**Sciatic nerve proteome after spared nerve injury versus sham surgery in 12-week-old female mice at 7 days**

In spared nerve injury, two of the three terminal branches of the sciatic nerve (tibial and common peroneal) are ligated and cut, while the sural branch is left intact. The model is widely used to study neuropathic pain and nerve repair. Sciatic nerves from adult female mice were compared one week after injury or after a sham operation that exposed the nerve without cutting it.

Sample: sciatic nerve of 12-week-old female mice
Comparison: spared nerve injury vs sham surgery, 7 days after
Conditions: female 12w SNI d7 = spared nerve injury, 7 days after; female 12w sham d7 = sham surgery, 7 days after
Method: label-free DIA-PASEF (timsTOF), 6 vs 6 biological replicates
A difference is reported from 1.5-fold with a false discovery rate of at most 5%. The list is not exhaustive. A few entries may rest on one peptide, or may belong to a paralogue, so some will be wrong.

Of 7155 proteins tested, 30 were higher and 4 lower in “female 12w SNI d7” than in “female 12w sham d7”.

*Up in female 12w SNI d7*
Neuromodulin (Gap43): 4.5-fold, 6/6 agree; Vesicular acetylcholine transporter (Slc18a3): 3.9-fold, 6/6 agree; Neurosecretory protein VGF (Vgf): 2.6-fold, 6/6 agree; Stathmin-2 (Stmn2): 2.6-fold, 6/6 agree; Synaptic vesicle glycoprotein 2C (Sv2c): 2.3-fold, 6/6 agree; Leucine-rich repeat transmembrane protein FLRT3 (Flrt3): 2.2-fold, 6/6 agree; Paralemmin-3 (Palm3): 2.2-fold, 6/6 agree; Serine/threonine-protein phosphatase with EF-hands 1 (Ppef1): 2.2-fold, 6/6 agree; Synaptogyrin-3 (Syngr3): 2.1-fold, 6/6 agree; Ras-related protein Rab-3C (Rab3c): 2.1-fold, 6/6 agree; Solute carrier family 7 member 14 (Slc7a14): 2-fold, 6/6 agree; Synaptotagmin-4 (Syt4): 2-fold, 6/6 agree; High affinity choline transporter 1 (Slc5a7): 1.9-fold, 6/6 agree; Synaptotagmin-2 (Syt2): 1.9-fold, 6/6 agree.
Voltage-dependent calcium channel subunit alpha-2/delta-1 (Cacna2d1): 1.9-fold, 6/6 agree; Proto-oncogene tyrosine-protein kinase receptor Ret (Ret): 1.8-fold, 6/6 agree; Plexin-A4 (Plxna4): 1.8-fold, 6/6 agree; Catenin alpha-2 (Ctnna2): 1.8-fold, 6/6 agree; Synaptophysin (Syp): 1.8-fold, 6/6 agree; Stathmin-3 (Stmn3): 1.7-fold, 6/6 agree; Coiled-coil domain-containing protein 92 (Ccdc92): 1.7-fold, 6/6 agree; Mitochondrial import inner membrane translocase subunit Tim22 (Timm22): 1.7-fold, 6/6 agree; Phosphatase and actin regulator 1 (Phactr1/Phactr4): 1.7-fold, 6/6 agree; Cell cycle exit and neuronal differentiation protein 1 (Cend1): 1.7-fold, 6/6 agree; Cytosolic carboxypeptidase 1 (Agtpbp1): 1.7-fold, 6/6 agree; Glutathione hydrolase 7 (Ggt7): 1.6-fold, 6/6 agree; Synapsin-1 (Syn1): 1.6-fold, 6/6 agree; Thrombospondin-1 (Thbs1): 1.6-fold, 6/6 agree.
Reticulon-4 (Rtn4): 1.6-fold, 6/6 agree; Transient receptor potential cation channel subfamily V member 2 (Trpv2): 1.5-fold, 6/6 agree.

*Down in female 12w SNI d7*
Carboxylesterase 1F (Ces1f): 2.3-fold, 2/2 agree; Secreted frizzled-related sequence protein 4 (Sfrp4): 2-fold, 5/5 agree; Ectonucleotide pyrophosphatase/phosphodiesterase family member 3 (Enpp3): 1.7-fold, 6/6 agree; Complement C2 (C2): 1.6-fold, 6/6 agree.

Growth-associated axonal proteins (Gap43, Stmn2, Stmn3) rise, together with synaptic vesicle and cholinergic machinery (Slc18a3, Slc5a7, Syp, Syt2, Sv2c, Rab3c), consistent with regenerating axons and cargo piling up near the lesion. The GDNF receptor Ret and the neuropeptide precursor Vgf, both induced in injured neurons, also increase.